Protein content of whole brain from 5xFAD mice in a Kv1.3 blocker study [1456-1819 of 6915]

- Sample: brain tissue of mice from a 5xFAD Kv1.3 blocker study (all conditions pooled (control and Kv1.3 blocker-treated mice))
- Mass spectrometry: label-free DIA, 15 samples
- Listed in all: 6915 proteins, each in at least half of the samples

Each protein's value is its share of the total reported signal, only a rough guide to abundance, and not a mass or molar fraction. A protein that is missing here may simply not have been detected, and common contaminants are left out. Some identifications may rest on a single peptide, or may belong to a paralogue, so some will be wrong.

| symbol | share (ppm) | detected in |
| --- | --- | --- |
| Acsbg1 | 82 | 15/15 |
| Fxyd7 | 82 | 15/15 |
| Fkbpl | 82 | 15/15 |
| Vps26a | 82 | 15/15 |
| Igfbp5 | 82 | 14/15 |
| Fkbp3 | 82 | 15/15 |
| Bltp3b | 82 | 15/15 |
| Ephb6 | 82 | 15/15 |
| Ift57 | 82 | 15/15 |
| Hnrnpm | 82 | 15/15 |
| Tpd52 | 81 | 15/15 |
| Agpat4 | 81 | 15/15 |
| Ubr4 | 81 | 15/15 |
| Sel1l | 81 | 15/15 |
| S100a6 | 81 | 14/15 |
| Rheb | 81 | 15/15 |
| Gria3 | 81 | 15/15 |
| Fkbp4 | 81 | 15/15 |
| Usp46 | 80 | 15/15 |
| Use1 | 80 | 15/15 |
| Tsc1 | 80 | 15/15 |
| Erc2 | 80 | 15/15 |
| Synj2bp | 80 | 15/15 |
| Erlin2 | 80 | 15/15 |
| Eif4b | 80 | 15/15 |
| Fn3krp | 80 | 15/15 |
| Hepacam | 80 | 15/15 |
| Gps1 | 80 | 15/15 |
| Psmc6 | 80 | 15/15 |
| Camkk1 | 80 | 15/15 |
| L1cam | 80 | 15/15 |
| Sh2b1 | 80 | 15/15 |
| Jam3 | 80 | 15/15 |
| Tmem126a | 80 | 15/15 |
| Cul2 | 80 | 15/15 |
| Vps13a | 79 | 15/15 |
| Dync1li2 | 79 | 15/15 |
| Gk | 79 | 15/15 |
| Cops5 | 79 | 15/15 |
| Relch | 79 | 15/15 |
| Psma2 | 79 | 15/15 |
| Lsm8 | 79 | 15/15 |
| Crocc | 79 | 15/15 |
| Cacnb3 | 79 | 15/15 |
| Trp53i11 | 79 | 15/15 |
| Hpf1 | 79 | 15/15 |
| Picalm | 79 | 15/15 |
| Thop1 | 79 | 15/15 |
| Timm50 | 79 | 15/15 |
| Lamtor3 | 79 | 15/15 |
| Nae1 | 79 | 15/15 |
| Slc6a9 | 79 | 15/15 |
| Snrpd1 | 78 | 15/15 |
| Usp9x | 78 | 15/15 |
| Uggt1 | 78 | 15/15 |
| Rpl32 | 78 | 15/15 |
| G3bp2 | 78 | 15/15 |
| Akr7a2 | 78 | 15/15 |
| Rapgef4 | 78 | 15/15 |
| Actr3b | 78 | 15/15 |
| Rbm14 | 78 | 15/15 |
| Gprasp3 | 78 | 15/15 |
| Fbxo9 | 78 | 15/15 |
| Ap1g1 | 78 | 15/15 |
| Rell2 | 78 | 15/15 |
| Gstz1 | 78 | 15/15 |
| Pex5l | 78 | 15/15 |
| Them4 | 78 | 15/15 |
| Psmc5 | 78 | 15/15 |
| Slc27a4 | 78 | 15/15 |
| Mlec | 78 | 15/15 |
| Uchl3 | 77 | 15/15 |
| Rpl10 | 77 | 15/15 |
| Sarnp | 77 | 15/15 |
| Eml6 | 77 | 9/15 |
| Armc10 | 77 | 15/15 |
| Oxsr1 | 77 | 15/15 |
| Klc2 | 77 | 15/15 |
| Tln1 | 77 | 15/15 |
| Eif4e | 77 | 15/15 |
| Prkd3 | 77 | 15/15 |
| Lrrc57 | 77 | 15/15 |
| Pcyt2 | 76 | 15/15 |
| Cyld | 76 | 15/15 |
| Mtcl3 | 76 | 15/15 |
| Clic4 | 76 | 15/15 |
| Ppm1h | 76 | 15/15 |
| Rock2 | 76 | 15/15 |
| Srrm2 | 76 | 15/15 |
| Kcna6 | 76 | 15/15 |
| Prkag1 | 76 | 15/15 |
| Tpd52l2 | 76 | 15/15 |
| Crhr2 | 76 | 15/15 |
| Dtd1 | 76 | 15/15 |
| Gsk3a | 76 | 15/15 |
| C1qa | 76 | 15/15 |
| Tagln | 76 | 15/15 |
| Dync1i2 | 76 | 15/15 |
| Fubp1 | 75 | 15/15 |
| Snd1 | 75 | 15/15 |
| Trappc3 | 75 | 15/15 |
| Cdh2 | 75 | 15/15 |
| Blvrb | 75 | 15/15 |
| Pa2g4 | 75 | 15/15 |
| Dhx9 | 75 | 15/15 |
| Fhl1 | 75 | 15/15 |
| Ociad2 | 75 | 15/15 |
| Elavl1 | 75 | 15/15 |
| Psmd6 | 75 | 15/15 |
| Psme2 | 75 | 15/15 |
| Kbtbd11 | 75 | 15/15 |
| Obox4 | 75 | 15/15 |
| Tsc22d1 | 75 | 15/15 |
| Eif2s1 | 74 | 15/15 |
| Rgs10 | 74 | 15/15 |
| Rpl36a | 74 | 15/15 |
| Ahcyl2 | 74 | 15/15 |
| Cyp46a1 | 74 | 15/15 |
| Ptcd3 | 74 | 15/15 |
| Apmap | 74 | 15/15 |
| Bzw1 | 74 | 15/15 |
| Arhgef12 | 74 | 15/15 |
| Ap1m1 | 74 | 15/15 |
| Cdc14b | 74 | 13/15 |
| Xpo7 | 74 | 15/15 |
| Twf1 | 74 | 15/15 |
| Gars1 | 74 | 15/15 |
| Nono | 74 | 15/15 |
| Thrap3 | 74 | 15/15 |
| Rps24 | 73 | 15/15 |
| Tubgcp3 | 73 | 15/15 |
| Adissp | 73 | 15/15 |
| Neto2 | 73 | 14/15 |
| Snx6 | 73 | 15/15 |
| Rpl15 | 73 | 15/15 |
| Gltp | 73 | 15/15 |
| Prkcsh | 73 | 15/15 |
| Gdpd1 | 73 | 15/15 |
| Tmx2 | 73 | 15/15 |
| Timm10 | 73 | 15/15 |
| Tjp1 | 73 | 15/15 |
| Cntfr | 73 | 15/15 |
| Mras | 73 | 15/15 |
| Abr | 73 | 15/15 |
| C4b | 73 | 15/15 |
| Rims3 | 73 | 15/15 |
| Cd180 | 72 | 15/15 |
| Adgrl3 | 72 | 15/15 |
| Arhgap39 | 72 | 15/15 |
| Ctsz | 72 | 15/15 |
| Cryab | 72 | 15/15 |
| Dlgap3 | 72 | 15/15 |
| Sec23a | 72 | 15/15 |
| Atcay | 72 | 15/15 |
| Dad1 | 72 | 15/15 |
| Ipo5 | 72 | 15/15 |
| Map2k4 | 72 | 15/15 |
| Dgkg | 72 | 15/15 |
| Mat2b | 71 | 15/15 |
| Aven | 71 | 15/15 |
| Wif1 | 71 | 15/15 |
| Fam98a | 71 | 15/15 |
| Tcea1 | 71 | 15/15 |
| Cyth2 | 71 | 15/15 |
| Ube2k | 71 | 15/15 |
| Ano8 | 71 | 15/15 |
| Nckipsd | 71 | 15/15 |
| Arfgef1 | 71 | 15/15 |
| Hdac6 | 71 | 15/15 |
| Ralgapa1 | 71 | 15/15 |
| Psme1 | 71 | 15/15 |
| Gpr158 | 70 | 15/15 |
| Pin1 | 70 | 15/15 |
| Rap1gap2 | 70 | 15/15 |
| Eif2s2 | 70 | 15/15 |
| S100a13 | 70 | 15/15 |
| Nasp | 70 | 15/15 |
| Cdk14 | 70 | 15/15 |
| Nipsnap3b | 70 | 15/15 |
| Serpina3n | 70 | 15/15 |
| Eif5 | 70 | 15/15 |
| Myadm | 70 | 15/15 |
| Ppm1a | 70 | 15/15 |
| Ppp4c | 70 | 15/15 |
| Arhgap33 | 70 | 15/15 |
| Bzw2 | 70 | 15/15 |
| Psmd14 | 69 | 15/15 |
| Numbl | 69 | 15/15 |
| Lrp1 | 69 | 15/15 |
| Abcb6 | 69 | 15/15 |
| Rasal1 | 69 | 15/15 |
| Plekho2 | 69 | 15/15 |
| Slc25a32 | 69 | 15/15 |
| Agfg2 | 69 | 15/15 |
| Rab3gap2 | 69 | 15/15 |
| Aldh18a1 | 69 | 15/15 |
| Eif3g | 69 | 15/15 |
| Plpbp | 69 | 15/15 |
| Thsd7a | 69 | 15/15 |
| Ccny | 69 | 15/15 |
| Afg3l2 | 69 | 15/15 |
| Kcna4 | 69 | 15/15 |
| Ddost | 69 | 15/15 |
| Cul3 | 68 | 15/15 |
| Serpina1d | 68 | 15/15 |
| Foxk1 | 68 | 15/15 |
| Luzp2 | 68 | 15/15 |
| Rps21 | 68 | 15/15 |
| Acot3 | 68 | 15/15 |
| Mtnd5 | 68 | 15/15 |
| Xpo1 | 68 | 15/15 |
| Dlgap1 | 68 | 15/15 |
| Api5 | 68 | 15/15 |
| Dpp3 | 68 | 15/15 |
| Rab4b | 68 | 15/15 |
| Snrpa | 68 | 15/15 |
| Vamp1 | 68 | 15/15 |
| Mtx1 | 68 | 15/15 |
| Eea1 | 68 | 15/15 |
| Kif5c | 68 | 15/15 |
| Camsap2 | 68 | 15/15 |
| Ptgdr | 68 | 15/15 |
| Ablim1 | 68 | 15/15 |
| Lnpk | 67 | 15/15 |
| Micos10 | 67 | 15/15 |
| Snrpd2 | 67 | 15/15 |
| Sgta | 67 | 15/15 |
| Tra2b | 67 | 15/15 |
| Nup210 | 67 | 15/15 |
| Wdr4 | 67 | 15/15 |
| Rae1 | 67 | 15/15 |
| Gabrb3 | 67 | 15/15 |
| Hid1 | 67 | 15/15 |
| Slc25a15 | 67 | 14/15 |
| Map1s | 67 | 15/15 |
| Arhgef7 | 67 | 15/15 |
| Cmtm4 | 67 | 15/15 |
| Kifbp | 67 | 15/15 |
| Cenpv | 67 | 15/15 |
| Pacsin2 | 67 | 15/15 |
| Ablim2 | 67 | 15/15 |
| Tmsb10 | 67 | 15/15 |
| Dlgap2 | 67 | 15/15 |
| Kcnb2 | 67 | 14/15 |
| Neu2 | 66 | 15/15 |
| Kcna2 | 66 | 15/15 |
| Myef2 | 66 | 15/15 |
| Gnl1 | 66 | 15/15 |
| Clasp1 | 66 | 15/15 |
| Eri3 | 66 | 15/15 |
| Ak5 | 66 | 15/15 |
| Nup93 | 66 | 15/15 |
| Cog2 | 66 | 15/15 |
| Magee1 | 66 | 15/15 |
| Naxd | 66 | 15/15 |
| Faf2 | 66 | 15/15 |
| Dgkb | 66 | 15/15 |
| Ppfia3 | 66 | 15/15 |
| Prdm8 | 66 | 15/15 |
| Rab39b | 65 | 15/15 |
| Snx3 | 65 | 15/15 |
| Snx2 | 65 | 15/15 |
| Nt5dc3 | 65 | 15/15 |
| Endod1 | 65 | 15/15 |
| Uck1 | 65 | 15/15 |
| Apex1 | 65 | 15/15 |
| Nol11 | 65 | 15/15 |
| Vps16 | 65 | 15/15 |
| Tpr | 65 | 15/15 |
| Ddx3x | 65 | 15/15 |
| Exoc7 | 65 | 15/15 |
| Tsr2 | 65 | 15/15 |
| Fam162a | 65 | 15/15 |
| Srm | 65 | 15/15 |
| Upf2 | 65 | 15/15 |
| Ewsr1 | 65 | 15/15 |
| Tln2 | 64 | 15/15 |
| Gabrb1 | 64 | 15/15 |
| Mien1 | 64 | 15/15 |
| Snrpb | 64 | 15/15 |
| Ptpn9 | 64 | 15/15 |
| Sema4d | 64 | 15/15 |
| Gcc2 | 64 | 15/15 |
| Mob4 | 64 | 15/15 |
| Stk32c | 64 | 15/15 |
| Ssb | 64 | 15/15 |
| Scn1b | 64 | 15/15 |
| Ocrl | 64 | 15/15 |
| Impact | 64 | 15/15 |
| Coro7 | 64 | 15/15 |
| Gpx1 | 64 | 15/15 |
| Src | 64 | 15/15 |
| Ap3s2 | 64 | 15/15 |
| Tcf23 | 64 | 15/15 |
| Osbpl5 | 64 | 15/15 |
| Cryz | 64 | 15/15 |
| Zc2hc1a | 64 | 15/15 |
| Ccdc59 | 64 | 15/15 |
| Nit1 | 64 | 15/15 |
| Nav1 | 64 | 15/15 |
| Ufm1 | 63 | 15/15 |
| Inpp1 | 63 | 15/15 |
| Prep | 63 | 15/15 |
| Ptbp1 | 63 | 15/15 |
| Vps45 | 63 | 15/15 |
| Arid4a | 63 | 15/15 |
| Nlrx1 | 63 | 15/15 |
| Vps13c | 63 | 15/15 |
| Cdip1 | 63 | 15/15 |
| Lrpap1 | 63 | 15/15 |
| Psmd3 | 63 | 15/15 |
| Usp15 | 63 | 15/15 |
| Psmd12 | 63 | 15/15 |
| Kpna3 | 63 | 15/15 |
| Syt3 | 63 | 15/15 |
| Hcfc1 | 63 | 15/15 |
| Flna | 63 | 15/15 |
| Upf1 | 62 | 15/15 |
| Dnpep | 62 | 15/15 |
| Slc7a5 | 62 | 15/15 |
| Cbr3 | 62 | 15/15 |
| Lamp2 | 62 | 15/15 |
| Nfs1 | 62 | 15/15 |
| Plxna4 | 62 | 15/15 |
| Mical3 | 62 | 15/15 |
| Paics | 62 | 15/15 |
| Serpinb6 | 62 | 15/15 |
| Slc16a1 | 62 | 15/15 |
| Rpn2 | 62 | 15/15 |
| Hycc2 | 62 | 15/15 |
| Hdlbp | 62 | 15/15 |
| Tada1 | 62 | 15/15 |
| Rbm17 | 62 | 15/15 |
| Fbxo41 | 62 | 15/15 |
| Acox1 | 62 | 15/15 |
| Prepl | 62 | 15/15 |
| Pnpla6 | 62 | 15/15 |
| Rtcb | 62 | 15/15 |
| Gpt | 62 | 15/15 |
| Tomm40 | 62 | 15/15 |
| Syt7 | 61 | 15/15 |
| Gnpnat1 | 61 | 15/15 |
| Tpm2 | 61 | 15/15 |
| Vhl | 61 | 15/15 |
| Rras2 | 61 | 15/15 |
| Strbp | 61 | 15/15 |
| Zc3h11a | 61 | 15/15 |
| Ptn | 61 | 15/15 |
| Vps50 | 61 | 15/15 |
| Slc7a14 | 61 | 15/15 |
| Stx7 | 61 | 15/15 |
| Smg1 | 61 | 15/15 |
| Reep2 | 61 | 15/15 |
| Sf3b6 | 61 | 15/15 |
| Chordc1 | 61 | 15/15 |
| Map6d1 | 61 | 15/15 |
| Ngef | 61 | 15/15 |
| Mboat7 | 61 | 15/15 |
| Ryr2 | 61 | 15/15 |
| Mrpl15 | 61 | 15/15 |
| Adap2 | 61 | 15/15 |
| Bmpr2 | 60 | 15/15 |
| Mtdh | 60 | 15/15 |
| Wipf3 | 60 | 15/15 |